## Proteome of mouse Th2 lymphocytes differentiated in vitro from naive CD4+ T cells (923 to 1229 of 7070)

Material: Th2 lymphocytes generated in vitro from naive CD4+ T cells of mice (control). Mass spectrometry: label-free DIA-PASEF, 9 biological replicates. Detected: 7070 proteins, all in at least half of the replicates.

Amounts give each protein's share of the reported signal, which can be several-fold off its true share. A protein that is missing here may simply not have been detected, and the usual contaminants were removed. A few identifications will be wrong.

Scp2; 0.024%
Caprin1; 0.024%
Sart3; 0.024%
Cyfip1; 0.024%
Trrap; 0.024%
Son; 0.024%
Ranbp3; 0.024%
Safb; 0.024%
Cyb5b; 0.024%
Cfl2; 0.024%
Ncaph; 0.024%
Fkbp1a; 0.024%
Tsn; 0.024%
Ogt; 0.024%
Srrm1; 0.024%
Prxl2a; 0.024%
Naa10; 0.024%
Akr1b1; 0.024%
Ncapg; 0.024%
Adnp; 0.023%
Actr1a; 0.023%
Rab1b; 0.023%
Rps26; 0.023%
Ddx23; 0.023%
Rplp2; 0.023%
Zc3h14; 0.023%
Gtpbp4; 0.023%
Acp1; 0.023%
Casp6; 0.023%
Rnf40; 0.023%
Nfkb1; 0.023%
Eea1; 0.023%
Cpsf3; 0.023%
Anxa5; 0.023%
Rhog; 0.023%
Rnf213; 0.023%
Kbtbd11; 0.023%
Suclg1; 0.023%
Eci1; 0.023%
Vps35; 0.023%
Rpl29; 0.023%
Arhgef2; 0.023%
Poldip3; 0.023%
Hdgfl3; 0.023%
Rnpep; 0.023%
Rpsa; 0.023%
Eef1e1; 0.023%
Slc25a13; 0.023%
Rae1; 0.023%
Tnpo1; 0.023%
Farsb; 0.023%
Wdr36; 0.023%
Xrcc5; 0.023%
Aak1; 0.023%
Csrp1; 0.023%
Arid1a; 0.023%
Pck2; 0.023%
Sart1; 0.023%
Agfg1; 0.023%
Itsn2; 0.023%
Grpel1; 0.023%
Eif3j1; 0.023%
Atp6v1a; 0.023%
Eif1a; 0.022%
Myo18a; 0.022%
Impdh1; 0.022%
Map2k2; 0.022%
Cbl; 0.022%
Cdk6; 0.022%
Mvp; 0.022%
Sec31a; 0.022%
Por; 0.022%
Prpf3; 0.022%
Rfc3; 0.022%
Zc3hav1; 0.022%
Tmed9; 0.022%
Sar1a; 0.022%
Gatad2a; 0.022%
Septin1; 0.022%
Safb2; 0.022%
Edc4; 0.022%
Incenp; 0.022%
Glg1; 0.022%
Nup107; 0.022%
Acadvl; 0.022%
Naa12; 0.022%
Ahsa1; 0.022%
Eif2b4; 0.022%
Plcg1; 0.022%
Ttll12; 0.022%
Eif3h; 0.022%
Glrx3; 0.022%
Prps1l3; 0.022%
Uqcrc1; 0.022%
Basp1; 0.022%
Itpr2; 0.022%
Aacs; 0.022%
Vps29; 0.022%
Eif1ax; 0.022%
Psme3; 0.022%
Spcs1; 0.022%
Kif4; 0.022%
Sar1b; 0.022%
Itpr3; 0.022%
Nup133; 0.022%
Sema4d; 0.022%
Kif2a; 0.022%
Dis3; 0.022%
Sdf4; 0.022%
Ssr4; 0.022%
Inpp5b; 0.022%
Smarcc1; 0.021%
Tpx2; 0.021%
Mark2; 0.021%
Ctps1; 0.021%
Ifi47; 0.021%
Cd5; 0.021%
Luc7l3; 0.021%
Dock11; 0.021%
Elob; 0.021%
Nop14; 0.021%
Selenbp1; 0.021%
Khdrbs1; 0.021%
Ckb; 0.021%
Trip12; 0.021%
Rif1; 0.021%
Supt6h; 0.021%
Evl; 0.021%
Ube2i; 0.021%
Erp29; 0.021%
Rps6ka3; 0.021%
Rbm15; 0.021%
Prdx6; 0.021%
Ftl1; 0.021%
Ppp2r1b; 0.021%
Dnajc7; 0.021%
Atrx; 0.021%
Psma5; 0.021%
Sun2; 0.021%
Rbm8a; 0.021%
Sec23a; 0.021%
Rnh1; 0.021%
Ppa1; 0.021%
Clta; 0.021%
Psmb6; 0.021%
Rpl22l1; 0.021%
Cnpy2; 0.021%
Akr1b7; 0.021%
Cnn2; 0.021%
Hm13; 0.021%
Uchl5; 0.021%
Ccdc88b; 0.021%
Akap8; 0.021%
Tm9sf3; 0.021%
Kif11; 0.021%
Gstp1; 0.021%
Rbm39; 0.021%
Ctnnbl1; 0.021%
Ythdf2; 0.021%
Cops2; 0.021%
Uqcrb; 0.021%
Nefm; 0.021%
Ap1g1; 0.021%
Pnkp; 0.021%
Glo1; 0.021%
Lypla2; 0.02%
Prps2; 0.02%
Cul2; 0.02%
Lnpep; 0.02%
Pym1; 0.02%
Chtop; 0.02%
Dnm1l; 0.02%
Mycbp2; 0.02%
Rab8b; 0.02%
Sec24b; 0.02%
Sp100; 0.02%
Rfc1; 0.02%
Rab11a; 0.02%
Raly; 0.02%
Dync1li1; 0.02%
Ubap2l; 0.02%
Tor1aip1; 0.02%
Picalm; 0.02%
Prkcq; 0.02%
Pnp; 0.02%
Atp5mf; 0.02%
Myo9b; 0.02%
Nup54; 0.02%
Nans; 0.02%
Psma4; 0.02%
Chd3; 0.02%
Ubl4a; 0.02%
Tubal3; 0.02%
Anxa11; 0.02%
Rrp1b; 0.02%
Kpna3; 0.02%
Idh3b; 0.02%
Dnajc13; 0.02%
Mta1; 0.02%
Mogs; 0.02%
Arhgef6; 0.02%
Mrto4; 0.02%
Sh3bp1; 0.02%
Icos; 0.02%
Tfip11; 0.02%
Prpf4; 0.019%
Myl6b; 0.019%
Prkar1a; 0.019%
Tbl3; 0.019%
Gdi1; 0.019%
Tma7; 0.019%
Srsf9; 0.019%
Actr1b; 0.019%
Ubr5; 0.019%
Larp7; 0.019%
Snrpd1; 0.019%
Gtpbp1; 0.019%
Nub1; 0.019%
Cmas; 0.019%
Rab6a; 0.019%
Gna13; 0.019%
Gsto1; 0.019%
Xpo7; 0.019%
Blvra; 0.019%
Cul3; 0.019%
Tanc2; 0.019%
Aqr; 0.019%
Impa1; 0.019%
Blmh; 0.019%
Camk2d; 0.019%
Acaa1a; 0.019%
Dstn; 0.019%
Naa16; 0.019%
Ndufa4; 0.019%
Dok2; 0.019%
Sgpl1; 0.019%
Dcps; 0.019%
Prpf40a; 0.019%
Myl12a; 0.019%
Slk; 0.019%
Cab39l; 0.019%
Drg1; 0.019%
Anapc1; 0.019%
Eed; 0.019%
Gnl3; 0.019%
Ahctf1; 0.018%
Dnajc8; 0.018%
Rbm10; 0.018%
Lsm4; 0.018%
Cox4i1; 0.018%
Epb41; 0.018%
Isyna1; 0.018%
Pi4ka; 0.018%
Brd4; 0.018%
Lyar; 0.018%
Kcnab2; 0.018%
Farsa; 0.018%
Atp5me; 0.018%
Iars2; 0.018%
Ppm1g; 0.018%
Hpf1; 0.018%
Dnajb11; 0.018%
Sec16a; 0.018%
Npc2; 0.018%
Lrpap1; 0.018%
Myl12b; 0.018%
Stim1; 0.018%
Tsr1; 0.018%
Ptpa; 0.018%
Pum3; 0.018%
Ehd1; 0.018%
Frg1; 0.018%
Btf3; 0.018%
Plrg1; 0.018%
Atp6v1b2; 0.018%
Rab1a; 0.018%
Xpnpep1; 0.018%
Wbp11; 0.018%
Asl; 0.018%
Cdk11b; 0.018%
Prkacb; 0.018%
Tmx3; 0.018%
Ctsd; 0.018%
Ube2k; 0.018%
Wipf1; 0.018%
Snx6; 0.018%
Rab8a; 0.018%
Nudt5; 0.018%
Plp2; 0.018%
Srsf10; 0.018%
Stag2; 0.018%
Hnrnpll; 0.018%
Gar1; 0.018%
Rab35; 0.018%
Stk39; 0.018%
Hmox2; 0.018%
Igtp; 0.018%
Ipo7; 0.018%
Hat1; 0.018%
Fbll1; 0.018%
Elavl1; 0.018%
Esd; 0.018%
H2-T23; 0.017%
Snrpc; 0.017%
Naca; 0.017%
Atp13a1; 0.017%
Man2a1; 0.017%